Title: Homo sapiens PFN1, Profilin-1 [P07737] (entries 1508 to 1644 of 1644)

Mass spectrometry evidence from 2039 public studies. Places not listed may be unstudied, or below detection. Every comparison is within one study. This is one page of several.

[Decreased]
  H9 human embryonic stem cells differentiating into induced neurons by NGN2 induction | day 2 vs day 0 of neuronal differentiation | 1.3× (n=2)
  H9 human embryonic stem cells differentiating into induced neurons by NGN2 induction | day 4 vs day 0 of neuronal differentiation | 1.6× (n=2)
  H9 human embryonic stem cells differentiating into induced neurons by NGN2 induction | day 6 vs day 0 of neuronal differentiation | 2× (n=2)
  H9 human embryonic stem cells differentiating into induced neurons by NGN2 induction | day 8 vs day 0 of neuronal differentiation | 2.1× (n=2); this study has 2 more such comparisons
  human iPSC-derived NGN2-induced glial-free excitatory neurons (igNeurons) differentiated from iPSCs | 9 days of differentiation vs undifferentiated iPSCs | 1.7× (n=3)
  human iPSC-derived NGN2-induced glial-free excitatory neurons (igNeurons) differentiated from iPSCs | day 15 vs day 9 of differentiation | 1.5× (n=3)
  human iPSC-derived NGN2-induced glial-free excitatory neurons (igNeurons) differentiated from iPSCs | day 40 neurons vs undifferentiated iPSCs | 4.4× (n=3)
  human iPSC-derived cells carrying doxycycline-inducible NGN2, cultured feeder-free | day 14 of neuronal induction vs undifferentiated iPSCs | 2.2× (n=3)
  human induced pluripotent stem cells 201B7 vs human dermal fibroblasts HDF1388 in culture | iPSC 201B7 vs parental dermal fibroblasts | 1.9× (n=3)
  human NGN3-inducible iPSC-derived neurons (NGN3m line) differentiated in culture | day 5 vs day 0 of doxycycline-induced NGN3 differentiation | 2.2× (n=3)
  human NGN3-inducible iPSC-derived neurons (NGN3m line) differentiated in culture | day 5 vs day 3 of doxycycline-induced NGN3 differentiation | 1.6× (n=3)
  human Ff-I01 iPSCs differentiated into hepatocyte-like cells in 2D culture | day 7 of differentiation vs day 0 iPSCs | 2× (n=3)
  human Ff-I01 iPSCs differentiated into hepatocyte-like cells in 2D culture | day 9 of differentiation vs day 0 iPSCs | 2.3× (n=3)
  human Ff-I01 iPSCs differentiated into hepatocyte-like cells in 2D culture | day 11 of differentiation vs day 0 iPSCs | 2.8× (n=3)
  human Ff-I01 iPSCs differentiated into hepatocyte-like cells in 2D culture | day 13 of differentiation vs day 0 iPSCs | 2.5× (n=3); this study has 2 more such comparisons
  immortalized human KM155C25 skeletal muscle satellite cells | differentiation day 3 (72 h) vs proliferating myoblasts (day -1) | 2.3× (n=3)
  immortalized human KM155C25 skeletal muscle satellite cells | differentiation day 4 (96 h) vs proliferating myoblasts (day -1) | 2.6× (n=3)
  fresh-frozen tumour tissue from patients with liver or bile duct cancers | hepatocellular carcinoma vs intrahepatic cholangiocarcinoma on normal liver | 1.7× (n=6)
  human MCF7 breast cancer cells | co-culture with MDA-MB-231 cells (24 h, Transwell) vs culture alone | 1.3× (n=3)
  human MCF-7 breast cancer cells FACS-sorted from 3D spheroids | co-culture with neural progenitor cells vs spheroids alone | 1.4× (n=4)
  human iPSC-derived patterned motor neurons | differentiation time point 10 vs time point 1 | 2.5× (n=2)
  3D neural stem cell spheroids derived from human SBAD2 iPSCs by neural induction vs human SBAD2 induced pluripotent stem cells | day 21 neural stem cells vs day 0 iPSCs | 2.4× (n=5)
  human PaTu-8902 pancreatic cancer cells | 5 uM brequinar (24 h) vs DMSO | 1.6× (n=3)
  human PaTu-8902 pancreatic cancer cells | 500 nM brequinar (7 days) vs DMSO | 1.9× (n=3)
  human PaTu-8902 pancreatic cancer cells | 5 uM brequinar (7 days) vs DMSO | 1.9× (n=3)
  human ReNcell neural stem cells differentiated into neurons | day 8 vs day 0 of neuronal induction, 3D culture | 1.4× (n=2)
  human ReNcell neural stem cells differentiated into neurons | day 18 vs day 0 of neuronal induction, 3D culture | 1.8× (n=2)
  saliva of adult women | Sjögren's disease vs healthy controls | 1.6× (n=19)
  skin tape strips from adults with moderate-to-severe atopic dermatitis, abrocitinib arm | abrocitinib 4 weeks vs before treatment, lesional skin | 2.2× (n=11)
  human pluripotent stem cells differentiating into cerebral organoids | 8 days vs 0 min of differentiation | 1.3× (n=4)
  human SW620 colorectal cancer cells | oxaliplatin vs untreated, both with scramble siRNA | 1.6× (n=3)
  human SW620 colorectal cancer cells | oxaliplatin vs untreated, both with OGT knockdown | 1.5× (n=3)
  tear fluid collected on Schirmer strips from human adults | Sjögren's syndrome dry eye vs healthy subjects | 4.1× (n=6)
  formalin-fixed paraffin-embedded testis biopsies from men with azoospermia | Sertoli cell only syndrome vs obstructive azoospermia with normal spermatogenesis | 1.7× (n=9)
  extracellular vesicles from human U266 multiple myeloma cells vs extracellular vesicles from human MM.1s multiple myeloma cells | U266 EVs vs MM.1s EVs | 1.5× (n=3)
  human WaGa Merkel cell carcinoma cells | TA shRNA knockdown vs no knockdown, both with doxycycline for 9 days | 1.5× (n=3)

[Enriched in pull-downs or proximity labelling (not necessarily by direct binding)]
  anti-FLAG pull-downs from human 293 cells transfected with FLAG-AK2 vs anti-FLAG pull-downs from human 293 cells transfected with empty vector | FLAG-AK2 pull-down vs empty vector pull-down, both SDA crosslinked in cells | 3.1× (n=3)
  TRIM25 co-immunoprecipitations from TRIM25-knockout human 293T cells with doxycycline-inducible TRIM25 | wild-type TRIM25 vs no TRIM25 (knockout), 32 h after Sindbis virus infection | 7× (n=3)
  anti-HA pull-downs from human A549 cells expressing HA-tagged viral proteins | HA-SARS-CoV-2 ORF3 pull-down vs control pull-down | 11× (n=4)
  anti-HA pull-downs from human A549 cells expressing HA-tagged viral proteins | HA-SARS-CoV-2 NSP3 macrodomain pull-down vs control pull-down | 3.3× (n=4)
  anti-His pull-downs from human A549 lung carcinoma cells transfected with GFP-His-tagged constructs | NCAP-GFP-His pull-down vs GFP-His alone, both untreated | 7.8× (n=3)
  neutravidin pull-downs of biotinylated proteins from human adipocytes differentiated in culture from adipose-derived progenitor cells | PLIN1-APEX2 labeling vs negative control without H2O2, both with forskolin | 4.8× (n=3)
  co-immunoprecipitates from transfected human cells | IL-23alpha co-IP vs empty vector, both UV-irradiated | 3.5× (n=3)
  streptavidin pull-downs of biotinylated proteins from human cells expressing APEX constructs | APEX-KCNK3 pull-down vs YFP or empty-vector control | 7.6× (n=3)
  EdU-labelled chromatin pull-downs from human cultured cells | 1 µM EdU vs no EdU | quantified only in 1 µM EdU (n=3)
  EdU-labelled chromatin pull-downs from human cultured cells | 50 µM EdU vs no EdU | quantified only in 50 µM EdU (n=3)
  streptavidin pull-downs of mitochondrial fractions from human cultured cells expressing TurboID (BF) fusions | ATP5A pull-down vs mitochondrial-targeted control, empty vector, DMSO | 3.6× (n=3)
  GFP-nanobody pull-downs from human endothelial cells expressing mEGFP-tagged proteins | mEGFP-STXBP5 VAMP-like domain pull-down vs mEGFP alone | quantified only in VLD pull-down (n=3)
  BioID proximity-labeling pull-downs from human Flp-In T-REx 293 cells | BirA-ADAR1 p110 vs BirA-GFP, untreated | 2.8× (n=3)
  BioID proximity-labeling pull-downs from human Flp-In T-REx 293 cells | BirA-ADAR1 p110 vs BirA-GFP, both interferon alpha 2a treated | 2.4× (n=3)
  BioID proximity-labeling pull-downs from human Flp-In T-REx 293 cells | BirA-ADAR1 p110 EAA mutant vs BirA-GFP, untreated | 2.6× (n=3)
  BioID proximity-labeling pull-downs from human Flp-In T-REx 293 cells | BirA-ADAR1 p110 EAA mutant vs BirA-GFP, both interferon alpha 2a treated | 2.1× (n=3)
  chromatin immunoprecipitates from doxycycline-induced human H9-TCF7L1 embryonic stem cells | anti-FLAG (FLAG-TCF7L1) pull-down vs IgG control | 5.8× (n=3)
  streptavidin pull-downs of biotinylated nuclear proteins from human HCT116 cells | RBM42-APEX2 pull-down vs parental control without APEX2, untreated | quantified only in RBM42-APEX2 untreated (n=3)
  streptavidin pull-downs of biotinylated nuclear proteins from human HCT116 cells | RBM42-APEX2 pull-down vs parental control without APEX2, both etoposide-treated | 21× (n=3)
  streptavidin pull-downs of biotinylated proteins from human HEK293 cells | APEX2-CFTR WT pull-down vs non-transfected cells | 4.8× (n=3)
  StrepTactin pull-downs from doxycycline-induced human HEK 293 cells overexpressing a Strep-HA-tagged bait | SLC4A2 pull-down vs GFP alone | quantified only in SLC4A2 (n=2)
  anti-FLAG pull-downs of virus-like particles from the medium of human HEK293T cells | Gag-SspH2 pull-down vs Gag-eDHFR control | 24× (n=2)
  human 293T cells expressing APEX2 alone or APEX2-tagged ER exit site components | APEX2-SEC12 vs APEX2 alone, in parental cells | 21× (n=4)
  human 293T cells expressing APEX2 alone or APEX2-tagged ER exit site components | APEX2-SEC13 vs APEX2 alone, in parental cells | 15× (n=4)
  human 293T cells expressing APEX2 alone or APEX2-tagged ER exit site components | APEX2-SEC23B vs APEX2 alone, in parental cells | 17× (n=4)
  human 293T cells expressing APEX2 alone or APEX2-tagged ER exit site components | APEX2-SEC24A vs APEX2 alone, in parental cells | 11× (n=4); this study has 2 more such comparisons
  anti-HA pull-downs from FBXO31-knockout human HEK293T cells expressing HA-FBXO31(ΔF-box) vs FBXO31-knockout human HEK293T cells without HA-tagged bait, anti-HA pull-downs | HA-FBXO31(ΔF-box) pull-down vs no-bait control, untreated cells | 11× (n=3)
  streptavidin pull-downs from methanol-fixed human HEK293T cells expressing profilin 1 variants, labelled in trans with antibody-APEX2 | SunTag-tagged PFN1 C71G vs untagged PFN1 C71G | 8.9× (n=3)
  streptavidin pull-downs from methanol-fixed human HEK293T cells expressing profilin 1 variants, labelled in trans with antibody-APEX2 | SunTag-tagged PFN1 M114T vs untagged PFN1 M114T | 4.3× (n=3)
  streptavidin pull-downs from methanol-fixed human HEK293T cells expressing profilin 1 variants, labelled in trans with antibody-APEX2 | SunTag-tagged PFN1 G118V vs untagged PFN1 G118V | 8.4× (n=3)
  streptavidin pull-downs of cell-surface proximity-labelled human MEL562 melanoma cells | TLR7 probe vs IgG control | 30× (n=3)
  streptavidin pull-downs of biotinylated proteins from human MRC-5/hTERT lung fibroblasts expressing TurboID fusions | IFNAR1-TurboID vs Lyn11-GFP-TurboID, no IFN-α2 | 19× (n=2)
  streptavidin pull-downs of biotinylated proteins from human MRC-5/hTERT lung fibroblasts expressing TurboID fusions | IFNAR1-TurboID vs Lyn11-GFP-TurboID, both with IFN-α2 for 20 min | 10× (n=3)
  streptavidin pull-downs of biotinylated proteins from human MRC-5/hTERT lung fibroblasts expressing TurboID fusions | IFNAR1-TurboID vs Lyn11-GFP-TurboID, both with IFN-α2 for 60 min | 14× (n=3)
  streptavidin pull-downs of biotinylated proteins from human MRC-5/hTERT lung fibroblasts expressing TurboID fusions | IFNAR2-TurboID vs Lyn11-GFP-TurboID, no IFN-α2 | 2.8× (n=3); this study has 2 more such comparisons
  streptavidin pull-downs of newly synthesized extracellular matrix proteins from human NCI-H358 lung carcinoma cells grown in decellularized rat lung scaffolds | Ac4GalNAz-labelled pull-down vs vehicle (DMSO) pull-down | quantified only in scaffold Ac4GalNAz (n=3)
  KMT2A-rearranged B-cell precursor acute lymphoblastic leukemia patient-derived xenograft cells isolated from spleens of NSG mice | surface biotinylation pull-down vs non-biotinylated control | quantified only in Biotinylated (n=11)
  anti-ITM2B immunoprecipitates from post-mortem human retina | mouse anti-ITM2B pull-down vs mouse IgG control | 29× (n=3, technical repeats)
  streptavidin pull-downs from human SH-SY5Y cells stably expressing myc-APEX2-CCNF | APEX2-CCNF biotinylation with biotin-phenol vs without biotin-phenol | 3.8× (n=3)
  pull-downs from human primary CD4+ T cells differentiated in culture into Th17 cells | anti-phospho-STAT3 (Y705) pull-down vs IgG control pull-down, scrambled siRNA | quantified only in Scrambled pSTAT3 (n=4)
  immunoprecipitates from human U2OS cells | anti-SUMO2/3 IP vs control IgG IP, in wild-type cells | 2× (n=3)
  streptavidin pull-downs from human U87MG glioma cells | surface-biotinylated capture vs control capture, hypoxia | 5.3× (n=3)

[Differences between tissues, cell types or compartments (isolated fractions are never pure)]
  guanidine-HCl extracts of thoracic aortic aneurysm tissue from patients | anion exchange late peak vs protein extract | 3.2× lower (n=3)
  guanidine-HCl extracts of thoracic aortic aneurysm tissue from patients | anion exchange early peak vs protein extract | 3.3× lower (n=3)
  guanidine-HCl extracts of thoracic aortic aneurysm tissue from patients | heparin cation exchange peak vs protein extract | 7.4× lower (n=4)
  Homo sapiens ascites | EV-rich SEC fraction vs bulk protein SEC fraction | 9.8× higher (n=12)
  washed milk fat globules from human breast milk | milk fat globule membrane fraction vs intact milk fat globules | 2.4× lower (n=12)
  archival FFPE triple-negative breast cancer tissue, laser-microdissected cellular neighborhoods | immune-enriched vs tumor-enriched cellular neighborhood | 2.3× higher (n=4)
  Homo sapiens cardiac progenitor cells extracellular vesicles | P1 subpopulation vs unfractionated bulk sEVs | 2.8× higher (n=4)
  Homo sapiens cardiac progenitor cells extracellular vesicles | P2 subpopulation vs unfractionated bulk sEVs | 1.5× lower (n=4)
  Homo sapiens cardiac progenitor cells extracellular vesicles | P3 subpopulation vs unfractionated bulk sEVs | 1.8× lower (n=4)
  small extracellular vesicles from human cardiac progenitor cell cultures, SEC-separated | P1 vs P2 subpopulation | 4.9× higher (n=4)
  Homo sapiens CD4+ T cells | nucleus vs cytosol, resting cells | 5.1× lower (n=3)
  Homo sapiens CD4+ T cells | membrane/organelle fraction vs cytosol, resting cells | 3.9× lower (n=3)
  Homo sapiens | artery vs adjacent parenchyma, non-demented control | 1.7× higher (n=4)
  cortical brain tissue of healthy adult humans | isolated cerebral vessels vs bulk cortical tissue | 6.5× lower (n=4)
  Homo sapiens cultured cells | nucleus vs cytoplasm in mock-infected cells | 4× lower (n=4)
  Homo sapiens | cultured fibroblasts vs cultured keratinocytes | 2.6× higher (n=5)
  Homo sapiens | dermal interstitial fluid vs blood plasma | 4.6× higher (n=5)
  conditioned medium of human DiFi colorectal cancer cells | exomeres vs extracellular vesicle pellet, 3D culture | 3.9× lower (n=3)
  conditioned medium of human DiFi colorectal cancer cells grown in a 3D hollow-fiber bioreactor | non-vesicular fraction vs small EVs | quantified only in Small EVs (n=4)
  Homo sapiens | embryonic stem cells vs foreskin fibroblasts | 2× lower (n=3)
  laser-microdissected epithelial cells from human fallopian tube lesions and high-grade serous carcinoma | FOXJ1-positive vs FOXJ1-negative epithelium | 1.7× lower (n=25)
  Homo sapiens | fibroblasts vs embryonic stem cells | 2.3× lower (n=3)
  laser-capture microdissected formalin-fixed lung tissue from humans | fibroblastic foci vs IPF alveoli | 1.6× higher (n=12)
  Homo sapiens foreskin fibroblasts | nuclear vs cytoplasmic fraction, mock-infected | 13× lower (n=3)
  Homo sapiens | tumor cell regions vs cancer-associated fibroblast regions | 2.3× lower (n=3)
  Homo sapiens HEK293F cells | nuclear fraction vs cytoplasmic fraction | 9.7× lower (n=4)
  human HEK293T cells expressing cleavable epitope-tagged SEC61b | microsomes vs cell lysate | 1.7× lower (n=3)
  Homo sapiens | Huh-7 Lunet hepatoma cells vs HEK293 cells | 1.7× higher (n=4)
  Homo sapiens | HUVECs vs iPSCs | 2× higher (n=3)
  Homo sapiens | hiPS cells vs HEK293 cells, both carrying inducible KRAB-dCas9 | 2.2× higher (n=3)
  Homo sapiens | KURAMOCHI vs NIHOVCAR3 cells | 2.2× higher (n=6)
  Homo sapiens | low-density vs normal-density neutrophils, both from G-CSF-treated donors | 2.2× lower (n=6)
  extracellular vesicles from human MDA-MB-231 breast cancer cells | MoVes vs small EVs | 2.3× higher (n=3)
  human neural stem cells | nucleus vs whole cell input | 3.7× lower (n=4)
  human neural stem cells | nucleus vs cytosol | 4.3× lower (n=4)
  Homo sapiens | stroma vs tumor epithelium | 2× higher (n=15)
  Homo sapiens | SCC-25 cells vs HSC-6 cells | 2.2× lower (n=3)
  Homo sapiens | skull vs vertebra | 2.1× lower (n=15)
  Homo sapiens | tumor cell compartment vs stroma compartment, primary tumor | 2.7× lower (n=12)
  human SW620 colorectal cancer cells | small extracellular vesicles vs cell lysate | 1.6× higher (n=3)
  human SW620 colorectal cancer cells | large extracellular vesicles vs cell lysate | 2× higher (n=3)
  Homo sapiens | fibroblast-like synoviocytes vs mesenchymal stromal cells | 1.6× lower (n=5)
  Homo sapiens | synovial fluid vs blood plasma | 3.9× higher (n=9)
  Homo sapiens trophectoderm stem cells | extruded nanovesicles vs whole cell lysate | 15× lower (n=5)
  Homo sapiens | whole adipose tissue vs stromal vascular fraction | 2.1× lower (n=7)
  Homo sapiens white matter | purified myelin vs white matter homogenate | 5.8× lower (n=2)
  laser-microdissected formalin-fixed post-mortem human brain tissue | white matter vs cortex in control brain | 2.3× higher (n=3)

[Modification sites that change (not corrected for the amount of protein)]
  K126 ubiquitylation (GlyGly on lysine) (P07737): left atrial appendage tissue of patients undergoing cardiac valve surgery | atrial fibrillation vs sinus rhythm | 2× lower (n=3)
  K54 ubiquitylation (GlyGly on lysine) (P07737): left atrial appendage tissue of patients undergoing cardiac valve surgery | atrial fibrillation vs sinus rhythm | 1.7× lower (n=3)
  S30 phosphorylation (P07737): human BL-2 Burkitt lymphoma cells | 30 min anti-IgM stimulation vs unstimulated, both with DMSO solvent | 1.5× higher (n=2)
  S77 phosphorylation (P07737): human DLD-1 cells | 10% serum (10 min) vs untreated | 2.9× lower (n=4)
  S92 phosphorylation (P07737): human BT-474 cells | 10% serum (10 min) vs untreated | 77× lower (n=4)
  S92 phosphorylation (P07737): human pluripotent stem cells differentiating into cerebral organoids | 8 days vs 0 min of differentiation | 1.6× lower (n=4)
  T39 phosphorylation (P07737): human RPE-1 retinal pigment epithelial cells | DYRK1A(WT)-SFB overexpression vs parental | 2× lower (n=4)
  T39 phosphorylation (P07737): human RPE-1 retinal pigment epithelial cells | kinase-dead DYRK1A(K188R)-SFB vs wild-type DYRK1A-SFB overexpression | 1.8× lower (n=4)
  T93 phosphorylation (P07737): human cardiac myocytes (HCM) in culture | 10% serum (10 min) vs untreated | 34× lower (n=4)
  Y129 phosphorylation (P07737): human SW620 colorectal carcinoma cells | regorafenib, selumetinib, vemurafenib and GDC-0994 combination vs vehicle | 2× higher (n=2)
  Y129 tyrosine phosphorylation (P02584): human TMD8 B-cell lymphoma cells | CSK inhibitor (120 min) vs DMSO | 1.5× higher (n=3)
  Y129 phosphotyrosine (P07737): orthotopic xenograft tumours of human HPAF-II pancreatic cancer cells in NSG mice | ETC-159 (56 h) vs vehicle | 1.8× lower (n=5)